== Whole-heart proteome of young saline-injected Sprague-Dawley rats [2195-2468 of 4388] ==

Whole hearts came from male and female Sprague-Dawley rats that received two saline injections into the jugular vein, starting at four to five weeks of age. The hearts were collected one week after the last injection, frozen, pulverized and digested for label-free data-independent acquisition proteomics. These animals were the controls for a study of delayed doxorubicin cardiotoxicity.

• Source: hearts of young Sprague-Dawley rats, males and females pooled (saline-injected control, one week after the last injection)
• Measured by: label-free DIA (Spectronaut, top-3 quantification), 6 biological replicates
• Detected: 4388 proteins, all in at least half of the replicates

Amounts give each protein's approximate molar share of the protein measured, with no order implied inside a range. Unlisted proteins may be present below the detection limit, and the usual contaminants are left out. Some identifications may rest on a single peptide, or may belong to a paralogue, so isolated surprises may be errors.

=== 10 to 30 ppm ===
• A0A0G2JXF0
• A0A0G2K4W2
• Abcd3 (ATP-binding cassette sub-family D member 3)
• Actr1b (Beta-centractin)
• Add3
• Adprs (ADP-ribosylhydrolase ARH3)
• Agfg1
• Ago2 (Protein argonaute-2)
• Aimp1 (Aminoacyl tRNA synthetase complex-interacting multifunctional protein 1)
• Akap1 (A-kinase anchor protein 1, mitochondrial)
• Akr1b7 (Aldo-keto reductase family 1, member B7)
• Akt2 (non-specific serine/threonine protein kinase)
• Alpk3 (Alpha-protein kinase 3)
• Apex1 (DNA repair nuclease/redox regulator APEX1)
• Arhgdib
• Arrb1 (Beta-arrestin-1)
• Asrgl1 (Isoaspartyl peptidase/L-asparaginase)
• Atp1b3 (Sodium/potassium-transporting ATPase subunit beta-3)
• Atp6v0d1 (V-type proton ATPase subunit)
• Atp6v1b1 (Vacuolar proton pump subunit B)
• Atp6v1h (V-type proton ATPase subunit H)
• Atrx (Transcriptional regulator ATRX)
• Atxn2 (Atxn2 protein)
• Bag2
• Bcl2l13 (Bcl2-like 13)
• Bdh2 (Dehydrogenase/reductase SDR family member 6)
• Bst2 (Bone marrow stromal antigen 2)
• Btf3l4 (Transcription factor BTF3)
• C1qb (Complement C1q subcomponent subunit B)
• C8g (Complement C8 gamma chain)
• Ccdc124 (Coiled-coil domain containing 124)
• Cdc42 (Cell division control protein 42 homolog)
• Cds2 (Phosphatidate cytidylyltransferase)
• Celf2 (CUGBP Elav-like family member 2)
• Cfhr1 (Complement component factor h-like 1)
• Chmp2b (Charged multivesicular body protein 2B)
• Chmp4b (Charged multivesicular body protein 4B)
• Chmp4bl1 (Chromatin modifying protein 4B-like 1)
• Chordc1 (Cysteine and histidine-rich domain-containing protein 1)
• Chp1 (Calcineurin B homologous protein 1)
• Ciapin1 (Anamorsin)
• Cisd3 (CDGSH iron sulfur domain 3)
• Clasp1 (Cytoplasmic linker associated protein 1)
• Clic5 (Chloride intracellular channel protein 5)
• Clint1 (Enthoprotin)
• Clta (Clathrin light chain A)
• Cmas (N-acylneuraminate cytidylyltransferase)
• Cmc2 (COX assembly mitochondrial protein)
• Cnbp (CCHC-type zinc finger nucleic acid binding protein)
• Coa5
• Coa6
• Col4a1 (Collagen type IV alpha 1 chain)
• Comt (Catechol O-methyltransferase)
• Cops2 (COP9 signalosome complex subunit 2)
• Cops5 (COP9 signalosome complex subunit 5)
• Cops8 (COP9 signalosome complex subunit 8)
• Coro1b (Coronin)
• Cpe (Carboxypeptidase E)
• Creb1 (Cyclic AMP-responsive element-binding protein 1)
• Crym (Ketimine reductase mu-crystallin)
• Csnk1a1 (Casein kinase I isoform alpha)
• Cst3 (Cystatin-C)
• Cul2 (Cullin 2)
• Cul3 (Cullin-3)
• Cul4a (Cullin-4A)
• D3Z942
• Dcaf8 (DDB1 and CUL4 associated factor 8)
• Dctn5 (Dynactin subunit 5)
• Dcxr
• Ddx46 (Probable ATP-dependent RNA helicase DDX46)
• Denr (Density-regulated protein)
• Dip2c (Disco-interacting protein 2 homolog C)
• Dnajb2 (LOC689593 protein)
• Dnajc11
• Dr1 (Protein Dr1)
• Drg2 (Developmentally regulated GTP binding protein 2)
• Ehbp1l1 (EH domain binding protein 1-like 1)
• Eif3k (Eukaryotic translation initiation factor 3 subunit K)
• Enoph1 (Enolase-phosphatase E1)
• Enpep (Aminopeptidase)
• Enpp3 (Ectonucleotide pyrophosphatase/phosphodiesterase family member 3)
• Epb42
• Etl4 (Enhancer trap locus 4)
• Exoc4 (Exocyst complex component Sec8)
• Fam136a (Protein FAM136A)
• Fam98b (Family with sequence similarity 98, member B)
• Farsb (Phenylalanine--tRNA ligase beta subunit)
• Fhl3 (Four and a half LIM domains 3)
• Fsd2 (Fibronectin type III and SPRY domain containing 2)
• Fxn (Frataxin, mitochondrial)
• Galk2 (N-acetylgalactosamine kinase)
• Galm (Galactose mutarotase)
• Galt (Galactose-1-phosphate uridylyltransferase)
• Gatb (Glutamyl-tRNA(Gln) amidotransferase subunit B, mitochondrial)
• Gfus (GDP-L-fucose synthase)
• Gk (Glycerol kinase)
• Glod4 (Glyoxalase domain-containing protein 4)
• Gnao1 (Guanine nucleotide-binding protein G(o) subunit alpha)
• Gng12 (Guanine nucleotide-binding protein subunit gamma)
• Golgb1 (Golgin B1)
• Gpam (Glycerol-3-phosphate acyltransferase 1, mitochondrial)
• Gphn (Gephyrin)
• Gsk3a (Glycogen synthase kinase-3 alpha)
• Gsk3a
• Gtpbp1 (GTP-binding protein 1)
• Guk1 (Guanylate kinase)
• Habp4 (Intracellular hyaluronan-binding protein 4)
• Hax1 (HCLS1-associated protein X-1)
• Hdhd5 (Haloacid dehalogenase like hydrolase domain containing 5)
• Higd1a (HIG1 domain family member 1A, mitochondrial)
• Hmgb3 (High mobility group protein B3)
• Hnrnph3 (Heterogeneous nuclear ribonucleoprotein H3)
• Hnrnpul1 (Heterogeneous nuclear ribonucleoprotein U-like 1)
• Hpca (Neuron-specific calcium-binding protein hippocalcin)
• Hpcal1 (Hippocalcin-like protein 1)
• Ighv7-1
• Igkv5-48
• Igtp
• Ipo7 (Importin 7)
• Ist1 (IST1 homolog)
• Jchain (Joining chain of multimeric IgA and IgM)
• Klhl31 (Kelch-like protein 31)
• Kpna3 (Importin subunit alpha)
• Krt19 (Keratin, type I cytoskeletal 19)
• Lage3
• Lgals3 (Galectin)
• Lgmn
• Lgmn (Legumain)
• Lims2 (LIM and senescent cell antigen-like-containing domain protein)
• Lman1 (Protein ERGIC-53)
• Lmod1 (Leiomodin-1)
• LOC102556337
• LOC501233
• Lrrc59 (Leucine-rich repeat-containing protein 59)
• Lsm4
• Lsm6 (U6 snRNA-associated Sm-like protein LSm6)
• Lsm8
• Lyrm9 (LYR motif-containing protein 9)
• Man2c1 (Alpha-mannosidase 2C1)
• Map1lc3a (Microtubule-associated protein 1 light chain 3 alpha)
• Map1lc3b (Microtubule-associated protein 1 light chain 3 beta 2)
• Map2k2 (Dual specificity mitogen-activated protein kinase kinase 2)
• Mapk1ip1l (MAPK-interacting and spindle-stabilizing protein-like)
• Mark3 (non-specific serine/threonine protein kinase)
• Mat1a (S-adenosylmethionine synthase)
• Mecp2 (Methyl-CpG-binding protein 2)
• Mesd (LRP chaperone MESD)
• Mfn1 (Mitofusin-1)
• Mmaa (Metabolism of cobalamin associated A)
• Mpdu1 (Mannose-P-dolichol utilization defect 1 protein)
• Mrpl1 (Large ribosomal subunit protein uL1m)
• Mrpl14 (Large ribosomal subunit protein uL14m)
• Mrpl16 (Large ribosomal subunit protein uL16m)
• Mrpl39 (Large ribosomal subunit protein mL39)
• Mrpl41l1 (Mitochondrial ribosomal protein L41 like 1)
• Mrpl47
• Mrpl49 (Large ribosomal subunit protein mL49)
• Mrpl58 (Mitochondrial ribosomal protein L58)
• Mrps33 (Small ribosomal subunit protein mS33)
• Mrps5 (Small ribosomal subunit protein uS5m)
• Mrps6 (Small ribosomal subunit protein bS6m)
• Mrrf (Ribosome-recycling factor, mitochondrial)
• Msrb2 (Methionine-R-sulfoxide reductase B2, mitochondrial)
• Mta2 (Metastasis-associated gene family, member 2)
• Mtch1 (Mitochondrial carrier homolog 1)
• Mtfp1
• Mthfs
• Mtmr1 (phosphatidylinositol-3,5-bisphosphate 3-phosphatase)
• Mtpn (Myotrophin)
• Myg1 (MYG1 exonuclease)
• Myl6b
• Naa15 (N(alpha)-acetyltransferase 15, NatA auxiliary subunit)
• Nadk2 (NAD kinase 2, mitochondrial)
• Nae1 (NEDD8-activating enzyme E1 regulatory subunit)
• Nagk (N-acetyl-D-glucosamine kinase)
• Ntpcr (Nucleoside-triphosphatase, cancer-related)
• Nudcd2 (NudC domain-containing protein 2)
• Nudt7 (Nudix hydrolase 7)
• Nudt9 (ADP-ribose pyrophosphatase, mitochondrial)
• Osbpl1a (Oxysterol-binding protein)
• Oxnad1 (Oxidoreductase NAD-binding domain-containing protein 1)
• Palm (Paralemmin-1)
• Pals2 (Protein associated with LIN7 2, MAGUK p55 family member)
• Papln (Papilin, proteoglycan-like sulfated glycoprotein)
• Pcolce (Procollagen C-endopeptidase enhancer 1)
• Pelo (Protein pelota homolog)
• Pex19
• Pfdn6 (Prefoldin subunit 6)
• Pglyrp2 (Peptidoglycan recognition protein 2)
• Pithd1
• Pkn1 (Serine/threonine-protein kinase N1)
• Plcd3 (Phosphoinositide phospholipase C)
• Plek (Pleckstrin)
• Plin1 (Perilipin)
• Plxnb2 (Plexin B2)
• Ppme1
• Ppp1cc (Serine/threonine-protein phosphatase PP1-gamma catalytic subunit)
• Ppp2r2d (Serine/threonine-protein phosphatase 2A 55 kDa regulatory subunit B)
• Prkacb (cAMP-dependent protein kinase catalytic subunit beta)
• Prkra (Interferon-inducible double-stranded RNA-dependent protein kinase activator A)
• Prmt5 (Protein arginine N-methyltransferase 5)
• Prpf38a (Pre-mRNA-splicing factor 38B)
• Prune1 (Exopolyphosphatase PRUNE1)
• Psmd12 (26S proteasome non-ATPase regulatory subunit 12)
• Pxn (Paxillin)
• Pycard (PYD and CARD domain containing)
• Qrsl1 (Glutamyl-tRNA(Gln) amidotransferase subunit A, mitochondrial)
• Rab14 (Ras-related protein Rab-14)
• Rab4a (Ras-related protein Rab-4A)
• Rabif (Guanine nucleotide exchange factor MSS4)
• Rbm39 (RNA-binding protein 39)
• Rbmxl1b
• Rcn1 (Reticulocalbin-1)
• Rcn3 (Reticulocalbin-3)
• Rcsd1 (RCSD domain containing 1)
• Rpl21 (Large ribosomal subunit protein eL21)
• Rpl37a
• Rpn2 (Dolichyl-diphosphooligosaccharide--protein glycosyltransferase subunit 2)
• Rtn2 (Reticulon-2)
• S100a8 (Protein S100-A8)
• Sap18 (Histone deacetylase complex subunit SAP18)
• Septin4 (Septin-4)
• Septin8 (Septin)
• Serhl2 (Serine hydrolase-like 2)
• Sf3b1 (Splicing factor 3B subunit 1)
• Sf3b3 (Splicing factor 3B subunit 3)
• Sf3b5 (Splicing factor 3B subunit 5)
• Sgcb (Beta-sarcoglycan)
• Slc25a22 (Mitochondrial glutamate carrier 1)
• Slc44a2 (Choline transporter-like protein 2)
• Smap2
• Smap2 (Smap2 protein)
• Snf8 (Vacuolar-sorting protein SNF8)
• Sntb2 (Beta-2-syntrophin)
• Snx1 (Sorting nexin-1)
• Spcs3 (Signal peptidase complex subunit 3)
• Sppl2b (Signal peptide peptidase-like 2B)
• Src (Proto-oncogene tyrosine-protein kinase Src)
• Srrt
• Ssbp1 (Single-stranded DNA-binding protein)
• Ssr4 (Translocon-associated protein subunit delta)
• Stam (Signal transducing adaptor molecule)
• Stard10 (StAR-related lipid transfer domain containing 10)
• Stk38l (non-specific serine/threonine protein kinase)
• Syngr1
• Synj2bp (Synaptojanin-2-binding protein)
• Sypl1
• Tfrc (Transferrin receptor protein 1)
• Thrap3 (Thyroid hormone receptor-associated protein 3)
• Thumpd1 (THUMP domain containing 1)
• Tmx3 (Protein disulfide-isomerase TMX3)
• Tnks1bp1 (Tankyrase 1 binding protein 1)
• Tollip (Toll-interacting protein)
• Tom1l2 (Target of myb1 like 2 membrane trafficking protein)
• Top1 (DNA topoisomerase 1)
• Top2b (DNA topoisomerase 2)
• Tpmt (Thiopurine S-methyltransferase)
• Tprg1l (Tumor protein p63 regulated 1-like)
• Trappc1 (Trafficking protein particle complex subunit 1)
• Tsc22d1 (TSC22 domain family protein 1)
• Tsg101 (Tumor susceptibility gene 101 protein)
• Tstd3 (Thiosulfate sulfurtransferase like domain containing 3)
• Tubb1 (Tubulin beta chain)
• Ubap2l
• Ube2b (E2 ubiquitin-conjugating enzyme)
• Ubl4a (Ubiquitin-like protein 4A)
• Uggt1 (UDP-glucose:glycoprotein glucosyltransferase 1)
• Uqcc1 (Ubiquinol-cytochrome c reductase complex assembly factor 1)
• Usp24 (ubiquitinyl hydrolase 1)
• Utrn (Utrophin)
• Vamp3 (Vesicle-associated membrane protein 3)
• Vps28 (Vacuolar protein sorting-associated protein 28 homolog)
• Vps36 (Vacuolar protein-sorting-associated protein 36)
• Yme1l1 (ATP-dependent zinc metalloprotease YME1L1)